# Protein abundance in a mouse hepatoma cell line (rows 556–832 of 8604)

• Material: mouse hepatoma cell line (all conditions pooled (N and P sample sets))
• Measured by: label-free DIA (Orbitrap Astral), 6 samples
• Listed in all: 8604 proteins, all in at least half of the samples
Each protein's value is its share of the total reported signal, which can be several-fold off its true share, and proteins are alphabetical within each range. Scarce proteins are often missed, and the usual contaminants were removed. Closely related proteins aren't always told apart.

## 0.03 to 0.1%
symbol,protein_id,protein_name
Aga,Q64191,N(4)-(beta-N-acetylglucosaminyl)-L-asparaginase
Akap1,O08715,"A-kinase anchor protein 1, mitochondrial"
Aldh1a1,P24549,Aldehyde dehydrogenase 1A1
Aldh7a1,Q9DBF1,Alpha-aminoadipic semialdehyde dehydrogenase
Arpc1b,Q9WV32,Actin-related protein 2/3 complex subunit 1B
Asph,Q8BSY0,Aspartyl/asparaginyl beta-hydroxylase
Atp5mj,P56379,"ATP synthase F(0) complex subunit j, mitochondrial"
Capzb,P47757,F-actin-capping protein subunit beta
Cdc5l,Q6A068,Cell division cycle 5-like protein
Col8a1,Q00780,Collagen alpha-1(VIII) chain
Cse1l,Q9ERK4,Exportin-2
Ctsh,P49935,Pro-cathepsin H
Dad1,P61804,Dolichyl-diphosphooligosaccharide--protein glycosyltransferase subunit DAD1
Dap3,Q9ER88,Small ribosomal subunit protein mS29
Dazap1,Q9JII5,DAZ-associated protein 1
Ddx3x,Q62167,ATP-dependent RNA helicase DDX3X
Dhrs1,Q99L04,Dehydrogenase/reductase SDR family member 1
Dhx15,O35286,ATP-dependent RNA helicase DHX15
Dlat,Q8BMF4,"Dihydrolipoyllysine-residue acetyltransferase component of pyruvate dehydrogenase complex, mitochondrial"
Dpy30,Q99LT0,Protein dpy-30 homolog
Eef1g,Q9D8N0,Elongation factor 1-gamma
Eif2s1,Q6ZWX6,Eukaryotic translation initiation factor 2 subunit 1
Eif2s3x,Q9Z0N1,"Eukaryotic translation initiation factor 2 subunit 3, X-linked"
Eif4b,Q8BGD9,Eukaryotic translation initiation factor 4B
Eif4e,P63073,Eukaryotic translation initiation factor 4E
Eif5,P59325,Eukaryotic translation initiation factor 5
Epha2,Q03145,Ephrin type-A receptor 2
Eps8l2,Q99K30,Epidermal growth factor receptor kinase substrate 8-like protein 2
Ergic1,Q9DC16,Endoplasmic reticulum-Golgi intermediate compartment protein 1
Erh,P84089,Enhancer of rudimentary homolog
Ewsr1,Q61545,RNA-binding protein EWS
Fkbp9,Q9Z247,Peptidyl-prolyl cis-trans isomerase FKBP9
Gfer,P56213,FAD-linked sulfhydryl oxidase ALR
Golm1,Q91XA2,Golgi membrane protein 1
Grn,P28798,Progranulin
Gsn,P13020,Gelsolin
Gsr,P47791,"Glutathione reductase, mitochondrial"
Hcfc1,Q61191,Host cell factor 1
Hdlbp,Q8VDJ3,Vigilin
Heatr1,G3X9B1,HEAT repeat-containing protein 1
Hexb,P20060,Beta-hexosaminidase subunit beta
Itpr3,P70227,"Inositol 1,4,5-trisphosphate-gated calcium channel ITPR3"
Kras,P32883,GTPase KRas
Mad2l1,Q9Z1B5,Mitotic spindle assembly checkpoint protein MAD2A
Mrpl11,Q9CQF0,Large ribosomal subunit protein uL11m
Ndufs3,Q9DCT2,"NADH dehydrogenase [ubiquinone] iron-sulfur protein 3, mitochondrial"
Nme2,Q01768,Nucleoside diphosphate kinase B
Nnt,Q61941,"NAD(P) transhydrogenase, mitochondrial"
Nudc,O35685,Nuclear migration protein nudC
Pdhb,Q9D051,"Pyruvate dehydrogenase E1 component subunit beta, mitochondrial"
Plod3,Q9R0E1,Multifunctional procollagen lysine hydroxylase and glycosyltransferase LH3
Ppa1,Q9D819,Inorganic pyrophosphatase
Ppm1g,Q61074,Protein phosphatase 1G
Ppp2r1a,Q76MZ3,Serine/threonine-protein phosphatase 2A 65 kDa regulatory subunit A alpha isoform
Ptbp3,Q8BHD7,Polypyrimidine tract-binding protein 3
Rab18,P35293,Ras-related protein Rab-18
Rab5c,P35278,Ras-related protein Rab-5C
Rpl15,Q9CZM2,Large ribosomal subunit protein eL15
Rpl18a,P62717,Large ribosomal subunit protein eL20
Rpl38,Q9JJI8,Large ribosomal subunit protein eL38
Rps21,Q9CQR2,Small ribosomal subunit protein eS21
Rras2,P62071,Ras-related protein R-Ras2
Rrp15,Q9CYX7,RRP15-like protein
Rtcb,Q99LF4,RNA-splicing ligase RtcB homolog
Safb,D3YXK2,Scaffold attachment factor B1
Sar1b,Q9CQC9,Small COPII coat GTPase SAR1B
Sec22b,O08547,Vesicle-trafficking protein SEC22b
Serbp1,Q9CY58,SERPINE1 mRNA-binding protein 1
Sf3b2,Q3UJB0,Splicing factor 3B subunit 2
Sfpq,Q8VIJ6,"Splicing factor, proline- and glutamine-rich"
Sgpl1,Q8R0X7,Sphingosine-1-phosphate lyase 1
Slc25a10,Q9QZD8,Mitochondrial dicarboxylate carrier
Slc6a6,O35316,Sodium- and chloride-dependent taurine transporter
Smc1a,Q9CU62,Structural maintenance of chromosomes protein 1A
Snrpb,P27048,Small nuclear ribonucleoprotein-associated protein B
Snrpg,P62309,Small nuclear ribonucleoprotein G
Srsf2,Q62093,Serine/arginine-rich splicing factor 2
Srsf5,O35326,Serine/arginine-rich splicing factor 5
Stt3a,P46978,Dolichyl-diphosphooligosaccharide--protein glycosyltransferase subunit STT3A
Tinagl1,Q99JR5,Tubulointerstitial nephritis antigen-like
Tjp2,Q9Z0U1,Tight junction protein 2
Tst,P52196,Thiosulfate sulfurtransferase
Ubap2l,Q80X50,Ubiquitin-associated protein 2-like
Ube2v2,Q9D2M8,Ubiquitin-conjugating enzyme E2 variant 2
Uqcrc1,Q9CZ13,"Cytochrome b-c1 complex subunit 1, mitochondrial"

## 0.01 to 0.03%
gene_name,accession,name
Abcb6,Q9DC29,ATP-binding cassette sub-family B member 6
Abce1,P61222,ATP-binding cassette sub-family E member 1
Abi1,Q8CBW3,Abl interactor 1
Acadvl,P50544,"Very long-chain specific acyl-CoA dehydrogenase, mitochondrial"
Acot7,Q91V12,Cytosolic acyl coenzyme A thioester hydrolase
Acsl3,Q9CZW4,Fatty acid CoA ligase Acsl3
Acsl5,Q8JZR0,Long-chain-fatty-acid--CoA ligase 5
Afdn,Q9QZQ1,Afadin
Aimp1,P31230,Aminoacyl tRNA synthase complex-interacting multifunctional protein 1
Akr1b1,P45376,Aldo-keto reductase family 1 member B1
Anxa4,P97429,Annexin A4
Ap2a1,P17426,AP-2 complex subunit alpha-1
Ap2s1,P62743,AP-2 complex subunit sigma
Arl1,P61211,ADP-ribosylation factor-like protein 1
Arl6ip5,Q8R5J9,PRA1 family protein 3
Atad1,Q9D5T0,Outer mitochondrial transmembrane helix translocase
Atp2b1,G5E829,Plasma membrane calcium-transporting ATPase 1
Atp5mg,Q9CPQ8,"ATP synthase F(0) complex subunit g, mitochondrial"
Atp5pb,Q9CQQ7,"ATP synthase peripheral stalk subunit b, mitochondrial"
Bche,Q03311,Cholinesterase
Bclaf1,Q8K019,Bcl-2-associated transcription factor 1
Cand1,Q6ZQ38,Cullin-associated NEDD8-dissociated protein 1
Capg,P24452,Macrophage-capping protein
Caprin1,Q60865,Caprin-1
Casp3,P70677,Caspase-3
Ccdc47,Q9D024,PAT complex subunit CCDC47
Cct5,P80316,T-complex protein 1 subunit epsilon
Cdc37,Q61081,Hsp90 co-chaperone Cdc37
Cdk11b,P24788,Cyclin-dependent kinase 11B
Cdk9,Q99J95,Cyclin-dependent kinase 9
Chchd2,Q9D1L0,Coiled-coil-helix-coiled-coil-helix domain-containing protein 2
Chd4,Q6PDQ2,Chromodomain-helicase-DNA-binding protein 4
Coa7,Q921H9,Cytochrome c oxidase assembly factor 7
Copz1,P61924,Coatomer subunit zeta-1
Crip2,Q9DCT8,Cysteine-rich protein 2
Ctsd,P18242,Cathepsin D
Cttn,Q60598,Src substrate cortactin
Cyb5a,P56395,Cytochrome b5
Ddb1,Q3U1J4,DNA damage-binding protein 1
Ddx23,D3Z0M9,RNA helicase
Ddx42,Q810A7,ATP-dependent RNA helicase DDX42
Diablo,Q9JIQ3,Diablo IAP-binding mitochondrial protein
Dnajc8,Q6NZB0,DnaJ homolog subfamily C member 8
Dync1h1,Q9JHU4,Cytoplasmic dynein 1 heavy chain 1
Echs1,Q8BH95,"Enoyl-CoA hydratase, mitochondrial"
Eif1,P48024,Eukaryotic translation initiation factor 1
Eif2s2,Q99L45,Eukaryotic translation initiation factor 2 subunit 2
Eif3f,Q9DCH4,Eukaryotic translation initiation factor 3 subunit F
Eif3j1,Q3UGC7,Eukaryotic translation initiation factor 3 subunit J-A
Eif3k,Q9DBZ5,Eukaryotic translation initiation factor 3 subunit K
Eif3l,Q8QZY1,Eukaryotic translation initiation factor 3 subunit L
Ermp1,Q3UVK0,Endoplasmic reticulum metallopeptidase 1
Esd,Q9R0P3,S-formylglutathione hydrolase
Fam136a,Q9CR98,Protein FAM136A
Fasn,P19096,Fatty acid synthase
Fkbp11,Q9D1M7,Peptidyl-prolyl cis-trans isomerase FKBP11
Flot1,O08917,Flotillin-1
Flot2,Q60634,Flotillin-2
Fth1,P09528,Ferritin heavy chain
Gdi2,Q61598,Rab GDP dissociation inhibitor beta
Glrx5,Q80Y14,"Glutaredoxin-related protein 5, mitochondrial"
Gls,D3Z7P3,"Glutaminase kidney isoform, mitochondrial"
Gm56451,A0A338P6I9,"Predicted gene, 56451"
Gmps,Q3THK7,GMP synthase [glutamine-hydrolyzing]
Gnl3,Q8CI11,Guanine nucleotide-binding protein-like 3
Gpd2,Q64521,"Glycerol-3-phosphate dehydrogenase, mitochondrial"
Hnrnpul2,Q00PI9,Heterogeneous nuclear ribonucleoprotein U-like protein 2
Hpcal1,P62748,Hippocalcin-like protein 1
Hsd17b11,Q9EQ06,Estradiol 17-beta-dehydrogenase 11
Itga3,Q62470,Integrin alpha-3
Itgb4,A2A863,Integrin beta-4
Ivd,Q9JHI5,"Isovaleryl-CoA dehydrogenase, mitochondrial"
Lima1,Q9ERG0,LIM domain and actin-binding protein 1
Lin7c,O88952,Protein lin-7 homolog C
Lman1,Q9D0F3,Protein ERGIC-53
Lpcat3,Q91V01,Lysophospholipid acyltransferase 5
Map4,P27546,Microtubule-associated protein 4
Mapk3,Q63844,Mitogen-activated protein kinase 3
Mapre1,Q61166,Microtubule-associated protein RP/EB family member 1
Mars1,Q68FL6,"Methionine--tRNA ligase, cytoplasmic"
Mavs,Q8VCF0,Mitochondrial antiviral-signaling protein
Metap2,O08663,Methionine aminopeptidase 2
Mgst1,Q91VS7,Microsomal glutathione S-transferase 1
Mob4,Q6PEB6,MOB-like protein phocein
Mrpl1,Q99N96,Large ribosomal subunit protein uL1m
Mrpl41,Q9CQN7,Large ribosomal subunit protein mL41
Mrps16,Q9CPX7,Small ribosomal subunit protein bS16m
Mrps22,Q9CXW2,Small ribosomal subunit protein mS22
Mrps23,Q8VE22,Small ribosomal subunit protein mS23
Mrps28,Q9CY16,Small ribosomal subunit protein bS1m
Mrrf,Q9D6S7,"Ribosome-recycling factor, mitochondrial"
Mtarc2,Q922Q1,Mitochondrial amidoxime reducing component 2
Mtch2,Q791V5,Mitochondrial carrier homolog 2
Mydgf,Q9CPT4,Myeloid-derived growth factor
Nars1,Q8BP47,"Asparagine--tRNA ligase, cytoplasmic"
Ndufa3,Q9CQ91,NADH dehydrogenase [ubiquinone] 1 alpha subcomplex subunit 3
Ndufa7,Q9Z1P6,NADH dehydrogenase [ubiquinone] 1 alpha subcomplex subunit 7
Ndufab1,Q9CR21,"Acyl carrier protein, mitochondrial"
Nfic,P70255,Nuclear factor 1 C-type
Nop2,Q922K7,28S rRNA (cytosine-C(5))-methyltransferase
Nptn,P97300,Neuroplastin
Nsf,P46460,Vesicle-fusing ATPase
Nup153,E9Q3G8,Nuclear pore complex protein Nup153
Nup50,Q9JIH2,Nuclear pore complex protein Nup50
Nutf2,P61971,Nuclear transport factor 2
Ogt,Q8CGY8,UDP-N-acetylglucosamine--peptide N-acetylglucosaminyltransferase 110 kDa subunit
Ola1,Q9CZ30,Obg-like ATPase 1
Oxct1,Q9D0K2,"Succinyl-CoA:3-ketoacid coenzyme A transferase 1, mitochondrial"
Paics,Q9DCL9,Bifunctional phosphoribosylaminoimidazole carboxylase/phosphoribosylaminoimidazole succinocarboxamide synthetase
Pck2,Q8BH04,"Phosphoenolpyruvate carboxykinase [GTP], mitochondrial"
Pdcd6ip,Q9WU78,Programmed cell death 6-interacting protein
Pds5b,Q4VA53,Sister chromatid cohesion protein PDS5 homolog B
Pgd,Q9DCD0,"6-phosphogluconate dehydrogenase, decarboxylating"
Pgls,Q9CQ60,6-phosphogluconolactonase
Phf5a,P83870,PHD finger-like domain-containing protein 5A
Plp2,Q9R1Q7,Proteolipid protein 2
Pml,Q60953,Protein PML
Pmpca,Q9DC61,Mitochondrial-processing peptidase subunit alpha
Ppp1r12a,Q9DBR7,Protein phosphatase 1 regulatory subunit 12A
Ppp1r18,Q8BQ30,Phostensin
Prkcsh,O08795,Glucosidase 2 subunit beta
Prpf8,Q99PV0,Pre-mRNA-processing-splicing factor 8
Psat1,Q99K85,Phosphoserine aminotransferase
Psip1,Q99JF8,PC4 and SFRS1-interacting protein
Psma6,Q9QUM9,Proteasome subunit alpha type-6
Psmb5,O55234,Proteasome subunit beta type-5
Psmd4,O35226,26S proteasome non-ATPase regulatory subunit 4
Psmd8,Q9CX56,26S proteasome non-ATPase regulatory subunit 8
Psme1,P97371,Proteasome activator complex subunit 1
Pygb,Q8CI94,"Glycogen phosphorylase, brain form"
Rab11fip5,Q8R361,Rab11 family-interacting protein 5
Rab6a,P35279,Ras-related protein Rab-6A
Rad23b,P54728,UV excision repair protein RAD23 homolog B
Rars1,Q9D0I9,"Arginine--tRNA ligase, cytoplasmic"
Rhot1,Q8BG51,Mitochondrial Rho GTPase 1
Rida,P52760,2-iminobutanoate/2-iminopropanoate deaminase
Rnh1,Q91VI7,Ribonuclease inhibitor
Rnpep,Q8VCT3,Aminopeptidase B
Rpl17,Q9CPR4,Large ribosomal subunit protein uL22
Rpl21,O09167,Large ribosomal subunit protein eL21
Rpl3,P27659,Large ribosomal subunit protein uL3
Rpl30,P62889,Large ribosomal subunit protein eL30
Rpl4,Q9D8E6,Large ribosomal subunit protein uL4
Rps5,P97461,Small ribosomal subunit protein uS7
Rrs1,Q9CYH6,Ribosome biogenesis regulatory protein homolog
Ruvbl2,Q9WTM5,RuvB-like 2
Samm50,Q8BGH2,Sorting and assembly machinery component 50 homolog
Sap30bp,Q02614,SAP30-binding protein
Sec61a1,P61620,Protein transport protein Sec61 subunit alpha isoform 1
Septin7,O55131,Septin-7
Serpinb9b,Q6P217,"Serine (Or cysteine) peptidase inhibitor, clade B, member 9b"
Sf3b4,Q8QZY9,Splicing factor 3B subunit 4
Slc25a13,Q9QXX4,"Electrogenic aspartate/glutamate antiporter SLC25A13, mitochondrial"
Smu1,Q3UKJ7,WD40 repeat-containing protein SMU1
Snap23,O09044,Synaptosomal-associated protein 23
Snrnp70,Q62376,U1 small nuclear ribonucleoprotein 70 kDa
Snrpf,P62307,Small nuclear ribonucleoprotein F
Snw1,Q9CSN1,SNW domain-containing protein 1
Son,Q9QX47,Protein SON
Specc1,Q5SXY1,Cytospin-B
Sqor,Q9R112,"Sulfide:quinone oxidoreductase, mitochondrial"
Srsf9,Q9D0B0,Serine/arginine-rich splicing factor 9
Ssbp1,Q9CYR0,"Single-stranded DNA-binding protein, mitochondrial"
Ssr4,Q62186,Translocon-associated protein subunit delta
Ssrp1,Q08943,FACT complex subunit SSRP1
Sucla2,Q9Z2I9,"Succinate--CoA ligase [ADP-forming] subunit beta, mitochondrial"
Supt16h,Q920B9,FACT complex subunit SPT16
Tcerg1,Q8CGF7,Transcription elongation regulator 1
Tecr,Q9CY27,Very-long-chain enoyl-CoA reductase
Timm10,P62073,Mitochondrial import inner membrane translocase subunit Tim10
Timm13,P62075,Mitochondrial import inner membrane translocase subunit Tim13
Timm17b,Q9Z0V7,Mitochondrial import inner membrane translocase subunit Tim17-B
Timm44,O35857,Mitochondrial import inner membrane translocase subunit TIM44
Tln1,P26039,Talin-1
Tm9sf3,Q9ET30,Transmembrane 9 superfamily member 3
Tmod3,Q9JHJ0,Tropomodulin-3
Tmx3,Q8BXZ1,Protein disulfide-isomerase TMX3
Tomm34,Q9CYG7,Mitochondrial import receptor subunit TOM34
Tomm5,B1AXP6,Mitochondrial import receptor subunit TOM5 homolog
Top2a,Q01320,DNA topoisomerase 2-alpha
Tuba4a,P68368,Tubulin alpha-4A chain
Tubb2a,Q7TMM9,Tubulin beta-2A chain
Tubb6,Q922F4,Tubulin beta-6 chain
Txndc17,Q9CQM5,Thioredoxin domain-containing protein 17
Uap1l1,Q3TW96,UDP-N-acetylhexosamine pyrophosphorylase-like protein 1
Ube2z,Q3UE37,Ubiquitin-conjugating enzyme E2 Z
Usp10,P52479,Ubiquitin carboxyl-terminal hydrolase 10
Vbp1,P61759,Prefoldin subunit 3
Vma21,Q78T54,Vacuolar ATPase assembly integral membrane protein Vma21
Wdr18,Q4VBE8,WD repeat-containing protein 18
Xrn2,Q9DBR1,5'-3' exoribonuclease 2
Znf207,Q9JMD0,BUB3-interacting and GLEBS motif-containing protein ZNF207